# cvfB (Conserved virulence factor B), Staphylococcus aureus

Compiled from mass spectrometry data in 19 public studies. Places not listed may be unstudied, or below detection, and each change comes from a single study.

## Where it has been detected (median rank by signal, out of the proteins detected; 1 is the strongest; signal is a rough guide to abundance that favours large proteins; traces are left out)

• cultured cells — #390 of 1400 (18 studies, middle half 290 to 450)

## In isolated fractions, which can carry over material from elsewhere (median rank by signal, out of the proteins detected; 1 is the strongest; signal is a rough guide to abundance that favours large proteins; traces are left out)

• cultured cells, cell surface — #94 of 560 (1 study)

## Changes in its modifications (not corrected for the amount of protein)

• S189 phosphorylation (Q2FYP3): acidic pH 5.5 vs pH 7.4, wild type, in Staphylococcus aureus NCTC 8325 cells: 1.8× lower (n=4)
• T283 phosphorylation (Q2FYP3): acidic pH 5.5 vs pH 7.4, wild type, in Staphylococcus aureus NCTC 8325 cells: 5.3× lower (n=4)